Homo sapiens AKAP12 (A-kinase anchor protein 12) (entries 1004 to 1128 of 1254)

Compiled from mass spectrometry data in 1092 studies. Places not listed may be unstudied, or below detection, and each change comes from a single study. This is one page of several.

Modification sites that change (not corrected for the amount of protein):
- S1587 phosphorylation (Q02952): brigatinib (2.5 µM, 24 h) vs untreated [human OVCAR-8 ovarian cancer cells]: 7.7× lower (n=3)
- S1674 phosphorylation (Q02952): Salmonella infection (2 h) vs uninfected [human HCT116 cells]: 1.8× higher (n=3)
- S1674 phosphorylation (Q02952): erdafitinib-resistant vs parental [human JMSU1 bladder cancer cells]: 3.3× higher (n=3)
- S1674 phosphorylation (Q02952): cisplatin for 24 h vs untreated, V5 control cells [human OVCAR5 ovarian cancer cells]: quantified only in V5 untreated (n=4)
- S1674 phosphorylation (Q02952): differentiated adipocytes (solvent) vs preadipocytes [differentiated human SGBS adipocytes at day 12 vs human SGBS preadipocytes]: 4× higher (n=4)
- S1691 phosphorylation (Q02952): 8 days vs 0 min of differentiation [human pluripotent stem cells differentiating into cerebral organoids]: 1.9× lower (n=4)
- S1691 phosphorylation (Q02952): LB-100 (4 µM, 12 h) vs untreated [human SW-480 colorectal adenocarcinoma cells]: quantified only in LB-100 (n=4)
- S1753 phosphorylation (Q02952): vvDD-IL2 vaccinia virus infection vs mock [human PANC-1 pancreatic carcinoma cells]: 1.7× higher (n=4)
- S219 phosphorylation (Q02952): hypoxia and glucose deprivation vs normoxia and glucose-replete [human 5637 bladder cancer cells]: 2.2× higher (n=3)
- S219 phosphorylation (Q02952): USP7 inhibitor (4 h) vs untreated [human retinal pigment epithelial cells]: 1.6× lower (n=2)
- S219 phosphorylation (Q02952): 8 days vs 0 min of differentiation [human pluripotent stem cells differentiating into cerebral organoids]: 1.3× higher (n=4)
- S248 phosphorylation (Q02952): Salmonella infection (30 min) vs uninfected [human HCT116 cells]: 1.7× higher (n=3)
- S248 phosphorylation (Q02952): Salmonella infection (2 h) vs uninfected [human HCT116 cells]: 1.7× higher (n=3)
- S248 phosphorylation (Q02952): cisplatin for 24 h vs untreated, V5-CT45 cells [human OVCAR5 ovarian cancer cells]: 2.1× lower (n=4)
- S248 phosphorylation (Q02952): okadaic acid vs untreated [human retinal pigment epithelial cells]: 2.2× higher (n=3)
- S248 phosphorylation (Q02952): DYRK1B-SFB overexpression (doxycycline, 36 h) vs DYRK1B control line [human RPE1 epithelial cells]: 3.7× higher (n=2)
- S248 phosphorylation (Q02952): differentiated adipocytes (solvent) vs preadipocytes [differentiated human SGBS adipocytes at day 12 vs human SGBS preadipocytes]: 6.1× higher (n=4)
- S248 phosphorylation (Q02952): hypoxia and glucose deprivation vs normoxia and glucose-replete [human T24 bladder cancer cells]: 10× higher (n=3)
- S253 phosphorylation (Q02952): differentiated adipocytes (solvent) vs preadipocytes [differentiated human SGBS adipocytes at day 12 vs human SGBS preadipocytes]: 7.4× higher (n=4)
- S283 phosphorylation (Q02952): SARS-CoV-2 infection (24 h) vs mock [human A549-ACE2 cells]: 3.8× higher (n=3)
- S283 phosphorylation (Q02952): 10% serum (10 min) vs untreated [human DLD-1 cells]: 15× lower (n=4)
- S283 phosphorylation (Q02952): Salmonella infection (30 min) vs uninfected [human HCT116 cells]: 1.6× lower (n=3)
- S283 phosphorylation (Q02952): Salmonella infection for 2 h vs 30 min [human HCT116 cells]: 1.8× higher (n=3)
- S283 phosphorylation (Q02952): monkeypox virus infection (12 h) vs mock [human foreskin fibroblast HFF-1 cells]: 2.9× higher (n=5)
- S283 phosphorylation (Q02952): monkeypox virus infection (24 h) vs mock [human foreskin fibroblast HFF-1 cells]: 4× higher (n=5)
- S283 phosphorylation (Q02952): PIM3 overexpression vs control [human liver cancer cells]: 2× lower (n=3)
- S283 phosphorylation (Q02952): USP7 inhibitor (2 h) vs untreated [human retinal pigment epithelial cells]: 1.8× higher (n=3)
- S283 phosphorylation (Q02952): USP7 inhibitor (4 h) vs untreated [human retinal pigment epithelial cells]: 1.9× higher (n=2)
- S283 phosphorylation (Q02952): okadaic acid vs untreated [human retinal pigment epithelial cells]: 1.4× higher (n=3)
- S283 phosphorylation (Q02952): DYRK1B-SFB overexpression (doxycycline, 36 h) vs DYRK1B control line [human RPE1 epithelial cells]: 1.7× higher (n=2)
- S283 phosphorylation (Q02952): 2 µM rosiglitazone vs solvent control [differentiated human SGBS adipocytes at day 12]: 2.2× higher (n=4)
- S283 phosphorylation (Q02952): differentiated adipocytes (solvent) vs preadipocytes [differentiated human SGBS adipocytes at day 12 vs human SGBS preadipocytes]: 2.4× higher (n=4)
- S283 phosphorylation (Q02952): LB-100 (4 µM, 12 h) vs untreated [human SW-480 colorectal adenocarcinoma cells]: 3.2× higher (n=4)
- S286 phosphorylation (Q02952): SARS-CoV-2 infection (24 h) vs mock [human A549-ACE2 cells]: 5.2× higher (n=3)
- S286 phosphorylation (Q02952): 10% serum (10 min) vs untreated [human cardiac myocytes (HCM) in culture]: 6× higher (n=4)
- S286 phosphorylation (Q02952): VEGFA (25 ng/ml, 15 min) vs untreated [human coronary artery endothelial cells in culture]: 3.3× higher (n=4)
- S286 phosphorylation (Q02952): 10% serum (10 min) vs untreated [human DLD-1 cells]: 17× higher (n=4)
- S286 phosphorylation (Q02952): Salmonella infection (30 min) vs uninfected [human HCT116 cells]: 1.6× higher (n=3)
- S286 phosphorylation (Q02952): monkeypox virus infection (12 h) vs mock [human foreskin fibroblast HFF-1 cells]: 2.1× higher (n=5)
- S286 phosphorylation (Q02952): monkeypox virus infection (24 h) vs mock [human foreskin fibroblast HFF-1 cells]: quantified only in MPXV 24 h (n=5)
- S286 phosphorylation (Q02952): calcium ionophore-derived EVs (30 min) vs PBS [human HMEC-1 microvascular endothelial cells]: 1.8× higher (n=3)
- S286 phosphorylation (Q02952): 10% serum (10 min) vs untreated [human MIA PaCa-2 cells]: 2.8× higher (n=4)
- S286 phosphorylation (Q02952): 10% serum (10 min) vs untreated [human ML-1 cells]: 6.5× higher (n=4)
- S286 phosphorylation (Q02952): cisplatin for 24 h vs untreated, V5 control cells [human OVCAR5 ovarian cancer cells]: 4.1× lower (n=4)
- S286 phosphorylation (Q02952): vvDD-IL2 vaccinia virus infection vs mock [human PANC-1 pancreatic carcinoma cells]: 1.5× higher (n=4)
- S286 phosphorylation (Q02952): USP7 inhibitor (2 h) vs untreated [human retinal pigment epithelial cells]: 1.8× higher (n=3)
- S286 phosphorylation (Q02952): USP7 inhibitor (4 h) vs untreated [human retinal pigment epithelial cells]: 1.7× higher (n=2)
- S286 phosphorylation (Q02952): okadaic acid vs untreated [human retinal pigment epithelial cells]: 1.5× higher (n=3)
- S286 phosphorylation (Q02952): DYRK1B-SFB overexpression (doxycycline, 36 h) vs DYRK1B control line [human RPE1 epithelial cells]: 1.5× higher (n=2)
- S286 phosphorylation (Q02952): 2 µM rosiglitazone vs solvent control [differentiated human SGBS adipocytes at day 12]: 1.8× higher (n=4)
- S286 phosphorylation (Q02952): differentiated adipocytes (solvent) vs preadipocytes [differentiated human SGBS adipocytes at day 12 vs human SGBS preadipocytes]: 4.4× higher (n=4)
- S286 phosphorylation (Q02952): SCF (8 min) vs untreated [human skin-derived mast cells cultured from skin]: 13× higher (n=3)
- S286 phosphorylation (Q02952): SCF (30 min) vs untreated [human skin-derived mast cells cultured from skin]: 20× higher (n=3)
- S286 phosphorylation (Q02952): SCF (8 min) vs untreated [human skin-derived mast cells cultured from foreskin tissue]: 13× higher (n=3)
- S286 phosphorylation (Q02952): SCF (30 min) vs untreated [human skin-derived mast cells cultured from foreskin tissue]: 20× higher (n=3)
- S286 phosphorylation (Q02952): 4 days vs 0 min of differentiation [human pluripotent stem cells differentiating into cerebral organoids]: 1.6× lower (n=4)
- S286 phosphorylation (Q02952): 8 days vs 0 min of differentiation [human pluripotent stem cells differentiating into cerebral organoids]: 1.6× lower (n=4)
- S286 phosphorylation (Q02952): LB-100 (4 µM, 12 h) vs untreated [human SW-480 colorectal adenocarcinoma cells]: 4.6× higher (n=4)
- S286 phosphorylation (Q02952): 10 µM ALGERNON (72 h) vs untreated [human U251 glioblastoma cells]: 1.9× higher (n=4)
- S290 phosphorylation (Q02952): 10% serum (10 min) vs untreated [human cardiac myocytes (HCM) in culture]: 46× higher (n=4)
- S290 phosphorylation (Q02952): Salmonella infection (30 min) vs uninfected [human HCT116 cells]: 1.8× higher (n=3)
- S290 phosphorylation (Q02952): vvDD-IL2 vaccinia virus infection vs mock [human PANC-1 pancreatic carcinoma cells]: 1.4× higher (n=4)
- S290 phosphorylation (Q02952): USP7 inhibitor (2 h) vs untreated [human retinal pigment epithelial cells]: 2.1× higher (n=3)
- S290 phosphorylation (Q02952): USP7 inhibitor (4 h) vs untreated [human retinal pigment epithelial cells]: 1.9× higher (n=2)
- S290 phosphorylation (Q02952): okadaic acid vs untreated [human retinal pigment epithelial cells]: 2.7× higher (n=3)
- S290 phosphorylation (Q02952): DYRK1B-SFB overexpression (doxycycline, 36 h) vs DYRK1B control line [human RPE1 epithelial cells]: 1.8× lower (n=2)
- S294 phosphorylation (Q02952): DYRK1B-SFB overexpression (doxycycline, 36 h) vs DYRK1B control line [human RPE1 epithelial cells]: 1.8× lower (n=2)
- S347 phosphorylation (Q02952): 8 days vs 0 min of differentiation [human pluripotent stem cells differentiating into cerebral organoids]: 1.5× lower (n=4)
- S353 phosphorylation (Q02952): 2 µM rosiglitazone vs solvent control [differentiated human SGBS adipocytes at day 12]: 1.5× lower (n=4)
- S353 phosphorylation (Q02952): differentiated adipocytes (solvent) vs preadipocytes [differentiated human SGBS adipocytes at day 12 vs human SGBS preadipocytes]: 2.4× higher (n=4)
- S353 phosphorylation (Q02952): 10 µM L41 (72 h) vs untreated [human U251 glioblastoma cells]: 1.9× lower (n=4)
- S364 phosphorylation (Q02952): 1 day vs 0 min of differentiation [human pluripotent stem cells differentiating into cerebral organoids]: 1.4× higher (n=4)
- S364 phosphorylation (Q02952): 4 days vs 0 min of differentiation [human pluripotent stem cells differentiating into cerebral organoids]: 1.7× higher (n=4)
- S364 phosphorylation (Q02952): 8 days vs 0 min of differentiation [human pluripotent stem cells differentiating into cerebral organoids]: 1.3× higher (n=4)
- S371 phosphorylation (Q02952): hypoxia and glucose deprivation vs normoxia and glucose-replete [human 5637 bladder cancer cells]: 1.7× higher (n=3)
- S371 phosphorylation (Q02952): 10% serum (10 min) vs untreated [human cardiac myocytes (HCM) in culture]: 1.6× higher (n=4)
- S371 phosphorylation (Q02952): 10% serum (10 min) vs untreated [human DLD-1 cells]: 1.7× higher (n=4)
- S371 phosphorylation (Q02952): advanced heart failure vs non-failing control [left ventricle myocardium of adult humans]: 2× higher (n=8)
- S371 phosphorylation (Q02952): calcium ionophore-derived EVs (30 min) vs PBS [human HMEC-1 microvascular endothelial cells]: 1.8× higher (n=3)
- S371 phosphorylation (Q02952): cisplatin for 24 h vs untreated, V5 control cells [human OVCAR5 ovarian cancer cells]: 3.5× lower (n=4)
- S371 phosphorylation (Q02952): SCF (8 min) vs untreated [human skin-derived mast cells cultured from skin]: 4.7× higher (n=3)
- S371 phosphorylation (Q02952): SCF (8 min) vs untreated [human skin-derived mast cells cultured from foreskin tissue]: 4.7× higher (n=3)
- S371 phosphorylation (Q02952): 1 day vs 0 min of differentiation [human pluripotent stem cells differentiating into cerebral organoids]: 1.5× higher (n=4)
- S371 phosphorylation (Q02952): 4 days vs 0 min of differentiation [human pluripotent stem cells differentiating into cerebral organoids]: 1.7× higher (n=4)
- S371 phosphorylation (Q02952): 8 days vs 0 min of differentiation [human pluripotent stem cells differentiating into cerebral organoids]: 1.4× higher (n=4)
- S371 phosphorylation (Q02952): LB-100 (4 µM, 12 h) vs untreated [human SW-480 colorectal adenocarcinoma cells]: 4.6× higher (n=4)
- S381 phosphorylation (Q02952): cisplatin for 24 h vs untreated, V5 control cells [human OVCAR5 ovarian cancer cells]: 3.7× lower (n=4)
- S381 phosphorylation (Q02952): cisplatin for 24 h vs untreated, V5-CT45 cells [human OVCAR5 ovarian cancer cells]: 3.8× lower (n=4)
- S381 phosphorylation (Q02952): vvDD-IL2 vaccinia virus infection vs mock [human PANC-1 pancreatic carcinoma cells]: 1.9× lower (n=4)
- S381 phosphorylation (Q02952): USP7 inhibitor (4 h) vs untreated [human retinal pigment epithelial cells]: 1.3× lower (n=2)
- S381 phosphorylation (Q02952): 2 µM rosiglitazone vs solvent control [differentiated human SGBS adipocytes at day 12]: 2.1× higher (n=4)
- S381 phosphorylation (Q02952): LB-100 (4 µM, 12 h) vs untreated [human SW-480 colorectal adenocarcinoma cells]: 2.6× higher (n=4)
- S381 phosphorylation (Q02952): 10 µM L41 (72 h) vs untreated [human U251 glioblastoma cells]: 2.7× lower (n=4)
- S381 phosphorylation (Q02952): ETC-159 (56 h) vs vehicle [orthotopic xenograft tumours of human HPAF-II pancreatic cancer cells in NSG mice]: 1.7× lower (n=5)
- S388 phosphorylation (Q02952): hypoxia and glucose deprivation vs normoxia and glucose-replete [human 5637 bladder cancer cells]: 2.5× higher (n=3)
- S388 phosphorylation (Q02952): cisplatin for 24 h vs untreated, V5 control cells [human OVCAR5 ovarian cancer cells]: 2.3× lower (n=4)
- S388 phosphorylation (Q02952): 2 µM rosiglitazone vs solvent control [differentiated human SGBS adipocytes at day 12]: 3.2× higher (n=4)
- S472 phosphorylation (Q02952): 10% serum (10 min) vs untreated [human cardiac myocytes (HCM) in culture]: 5.7× higher (n=4)
- S483 phosphorylation (Q02952): 10% serum (10 min) vs untreated [human cardiac myocytes (HCM) in culture]: 3.4× higher (n=4)
- S483 phosphorylation (Q02952): Salmonella infection (30 min) vs uninfected [human HCT116 cells]: 1.5× higher (n=3)
- S483 phosphorylation (Q02952): Salmonella infection (2 h) vs uninfected [human HCT116 cells]: 2.1× higher (n=3)
- S483 phosphorylation (Q02952): monkeypox virus infection (24 h) vs mock [human foreskin fibroblast HFF-1 cells]: 5.7× higher (n=5)
- S483 phosphorylation (Q02952): cardiac progenitor cell EVs (30 min) vs PBS [human HMEC-1 microvascular endothelial cells]: 2× higher (n=3)
- S483 phosphorylation (Q02952): calcium ionophore-derived EVs (30 min) vs PBS [human HMEC-1 microvascular endothelial cells]: 1.6× higher (n=3)
- S483 phosphorylation (Q02952): cisplatin for 24 h vs untreated, V5 control cells [human OVCAR5 ovarian cancer cells]: quantified only in V5 untreated (n=4)
- S483 phosphorylation (Q02952): cisplatin for 24 h vs untreated, V5-CT45 cells [human OVCAR5 ovarian cancer cells]: quantified only in CT45 untreated (n=4)
- S483 phosphorylation (Q02952): vvDD-IL2 vaccinia virus infection vs mock [human PANC-1 pancreatic carcinoma cells]: 1.3× higher (n=4)
- S483 phosphorylation (Q02952): GLP-1 (100 nM) vs buffer with 10 mM glucose [human pancreatic islets from an organ donor]: 2.4× lower (n=4)
- S483 phosphorylation (Q02952): LB-100 (4 µM, 12 h) vs untreated [human SW-480 colorectal adenocarcinoma cells]: 3.2× higher (n=4)
- S483 phosphorylation (Q02952): 10 µM ALGERNON (72 h) vs untreated [human U251 glioblastoma cells]: 2.3× higher (n=4)
- S504 phosphorylation (Q02952): brigatinib (2.5 µM, 1 h) vs untreated [human OVCAR-8 ovarian cancer cells]: 1.5× lower (n=3)
- S504 phosphorylation (Q02952): brigatinib (2.5 µM, 24 h) vs untreated [human OVCAR-8 ovarian cancer cells]: 1.5× lower (n=3)
- S504 phosphorylation (Q02952): kinase-dead DYRK1A(K188R)-SFB vs wild-type DYRK1A-SFB overexpression [human RPE-1 retinal pigment epithelial cells]: 1.6× lower (n=4)
- S505 phosphorylation (Q02952): Salmonella infection for 2 h vs 30 min [human HCT116 cells]: 1.6× higher (n=3)
- S514 phosphorylation (Q02952): CT45 siRNA vs control siRNA, carboplatin [human 59M ovarian cancer cells]: 1.9× lower (n=4)
- S514 phosphorylation (Q02952): cisplatin for 24 h vs untreated, V5 control cells [human OVCAR5 ovarian cancer cells]: 2.9× lower (n=4)
- S514 phosphorylation (Q02952): cisplatin for 24 h vs untreated, V5-CT45 cells [human OVCAR5 ovarian cancer cells]: quantified only in CT45 untreated (n=4)
- S514 phosphorylation (Q02952): vvDD-IL2 vaccinia virus infection vs mock [human PANC-1 pancreatic carcinoma cells]: 1.6× lower (n=4)
- S514 phosphorylation (Q02952): USP7 inhibitor (2 h) vs untreated [human retinal pigment epithelial cells]: 3.6× higher (n=3)
- S514 phosphorylation (Q02952): USP7 inhibitor (4 h) vs untreated [human retinal pigment epithelial cells]: 3.8× higher (n=2)
- S514 phosphorylation (Q02952): okadaic acid vs untreated [human retinal pigment epithelial cells]: 1.7× higher (n=3)
- S514 phosphorylation (Q02952): DYRK1A(WT)-SFB overexpression vs parental [human RPE-1 retinal pigment epithelial cells]: 2× lower (n=4)
- S514 phosphorylation (Q02952): kinase-dead DYRK1A(K188R)-SFB vs wild-type DYRK1A-SFB overexpression [human RPE-1 retinal pigment epithelial cells]: 1.9× higher (n=4)
- S514 phosphorylation (Q02952): 4 days vs 0 min of differentiation [human pluripotent stem cells differentiating into cerebral organoids]: 2.3× lower (n=4)
- S514 phosphorylation (Q02952): 8 days vs 0 min of differentiation [human pluripotent stem cells differentiating into cerebral organoids]: 1.6× lower (n=4)